# Danio rerio ADP-ribosylation factor 6 (arf6b) [Q6P2U5]

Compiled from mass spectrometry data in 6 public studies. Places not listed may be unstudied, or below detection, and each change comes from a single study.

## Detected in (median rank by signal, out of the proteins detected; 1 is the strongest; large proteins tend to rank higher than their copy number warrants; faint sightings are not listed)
  sperm; #1300 of 4700 (1 study)
  PAC2 cells; #1900 of 6400 (1 study)
  liver; #1800 of 5200 (1 study)
  endothelial cells; #1400 of 2000 (1 study)
  atrium; #2900 of 5300 (1 study)
  ventricle; #3100 of 5000 (1 study)

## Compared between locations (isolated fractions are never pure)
  lens of adult wild-type AB zebrafish; lens nucleus vs lens cortex: 3-fold higher (n=3)